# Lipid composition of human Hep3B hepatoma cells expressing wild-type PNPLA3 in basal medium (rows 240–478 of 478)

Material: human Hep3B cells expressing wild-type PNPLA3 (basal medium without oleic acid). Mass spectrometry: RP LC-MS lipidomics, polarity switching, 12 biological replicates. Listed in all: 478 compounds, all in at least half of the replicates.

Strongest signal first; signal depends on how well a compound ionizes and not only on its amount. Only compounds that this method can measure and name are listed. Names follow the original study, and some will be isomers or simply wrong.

PE 16:1_20:5; PE 16:1_16:1; TG 60:8; PE 39:6; PE 18:0/20:2; PE 14:0/20:4; PE 18:0/18:3; TG 46:3; TG 57:4; GlcCer 42:2; PE 19:0_20:4; DG 32:1; TG 62:6; Cer 40:2; TG 57:6; TG 61:2; TG 53:0; GlcCer 40:1; TG 62:4; PE 18:0/20:1; TG 58:9; TG 42:1; TG 44:2; CE 16:0; TG 61:3.
PE 17:0/18:1; TG 57:5; DG 38:5; GlcCer 34:1; PE P-18:0/20:4; SM 44:1;O2; PG 44:12; TG 60:10; TG 53:6; TG 60:9; TG 50:6; TG 59:3; CE 18:2; LPC 17:0; CE 26:5; TG 60:11; CE 20:1; LPE 18:1; PS 18:0_22:4; TG 55:7; TG 57:0; TG 54:8; DG 36:4; CE 22:6; TG 55:0.
TG 62:1; LPC 16:1; PE 16:0_18:0; SM 36:0; Cer 36:1; PE 16:0/18:3; DG 36:3; PE P-40:6; PG 34:2; PE 39:7; TG 60:0; DG 34:2; TG 51:5; PE 20:1_22:6; TG 56:9; DG 38:2; PI 18:1_18:1; PE 17:0/18:2; TG 62:5; CE 22:4; PE 37:6; TG 62:10; PI 16:0_22:6; PE 18:0_24:5; PE 20:4_20:4.
DG 34:0; CE 20:3; PC 42:8; PE 16:0/16:0; LPC 20:1; PE P-16:0/20:4; PG 38:6; TG 62:11; DG 40:5; GlcCer 41:1; PE P-16:0/18:1; PE 42:6; TG 59:4; Cer 38:1; DG 38:6; SM 44:3;O2; PG 40:6; PE 18:1/22:1; TG 60:12; PI 18:1_20:2; TG 62:8; PI 18:0_22:6; CE 26:4; DG 40:6; TG 62:9.
LPC 14:0; PE 20:3_22:1; PG 36:1; TG 59:7; TG 59:6; CE 20:2; TG 64:7; PG 38:3; PE 18:0/22:3; PE 34:3; PE-NMe2 16:0_18:1; TG 64:4; CE 28:6; PG 32:1; TG 59:5; TG 64:5; TG 61:1; PI 18:1/22:4; TG 58:11; CE 26:6; PI 18:0_18:1; LPC 20:0; PI 18:0_20:5; PE 18:1_20:0; TG 48:5.
PI 16:0_20:3; GlcCer 38:1; TG 64:3; CE 22:3; TG 57:8; PI 18:1_20:3; LPC 19:0; CE 22:5; CE 18:0; DG 40:7; PG 36:3; DG 42:6; CE 20:4; CE 24:6; TG 62:12; PI 18:1_22:6; TG 66:6; LPC 20:4; PE 14:0/20:5; LPC 18:2; PE 18:1/22:0; PG 38:7; TG 64:8; TG 64:6; SM 32:2.
TG 64:10; PC 42:11; Cer 39:1; CE 28:5; PE P-18:1/18:1; PG 38:5; PE P-18:0/18:1; PI 18:0_22:4; TG 59:8; PE-NMe2 18:1_18:1; PI 18:1/20:5; SM 33:2; PS 18:1_18:2; LPE 20:4; TG 56:10; LPC 17:1; PE 18:0/18:0; TG 55:8; CE 22:2; PG 36:4; TG 64:12; PE P-20:0/18:1; DG 38:3; PE 18:2_22:0; CAR 18:0.
TG 61:5; PG 38:4; LPC 20:3; TG 64:2; PG 40:8; PI 18:1/18:2; TG 61:4; PG 44:11; TG 64:11; TG 62:13; LPC 22:4; DG 40:2; TG 61:6; DG 33:1; TG 66:5; CE 26:2; TG 57:9; DG 35:1; PG 42:8; DG 35:3; LPG 18:1; FA 18:1; TG 66:7; LPE 17:0; PG 42:7.
TG 62:0; CE 30:6; DG 42:7; TG 66:3; TG 61:7; CE 26:3; TG 58:12; CAR 18:1; PG 42:10; PG 42:9; LPE 22:6; LPE 16:1; TG 66:8; DG 40:4; DG 32:2; TG 54:9; TG 50:7; TG 60:13; TG 52:8; DG 42:5; Cer 40:3; CE 28:4; LPE 18:2; PE-NMe2 18:1_20:4; CE 20:0.
PG 42:11; FA 16:0; FA 22:6; Cer 36:0; LPI 18:0; FA 20:4; FA 18:0; FA 24:5; FA 16:1; FA 20:1; LPG 18:2; LPI 20:4; FA 20:5; LPG 20:4.